Title: ADP ribosylation factor like GTPase 1 (ARL1) in Sus scrofa [Q52NJ5]

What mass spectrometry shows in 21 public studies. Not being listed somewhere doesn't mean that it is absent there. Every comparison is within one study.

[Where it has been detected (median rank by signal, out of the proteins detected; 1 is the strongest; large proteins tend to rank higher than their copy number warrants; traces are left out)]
  heart — rank 600 of 2400 (1 study)
  pituitary gland — rank 1100 of 6400 (1 study)
  pancreatic ductal organoids — rank 1400 of 8300 (1 study)
  distal colon — rank 850 of 3200 (1 study)
  stomach fundus — rank 800 of 2400 (1 study)
  stomach pylorus — rank 940 of 3000 (1 study)
  jejunum — rank 680 of 1300 (1 study)
  jejunum (Sus scrofa domesticus with Porcine epidemic diarrhea virus) — rank 660 of 1300 (1 study)
  duodenum — rank 1200 of 3500 (1 study)
  anterior pituitary cells — rank 1600 of 6400 (1 study)
  granulosa cells — rank 1200 of 3700 (2 studies, 1200 to 1300)
  lung — rank 1700 of 6100 (1 study)
  jejunum — rank 1300 of 3500 (1 study)
  longissimus dorsi muscle — rank 1600 of 5100 (1 study)
  endometrium — rank 1700 of 5100 (1 study)
  breast — rank 1200 of 2200 (1 study)
  proximal colon — rank 1500 of 3500 (1 study)
  lung — rank 1700 of 4600 (1 study)
  liver — rank 1900 of 5600 (1 study)
  heart left ventricle — rank 1600 of 3500 (1 study)
  lung lower lobe — rank 1600 of 3200 (1 study)
  sperm — rank 1200 of 1800 (1 study)
  pancreas — rank 2300 of 6500 (2 studies, 2100 to 2500)
  lung upper lobe — rank 1700 of 2900 (1 study)
  kidney — rank 1800 of 3300 (1 study)
  cecum — rank 2000 of 3500 (1 study)
  caudate nucleus — rank 3200 of 5100 (1 study)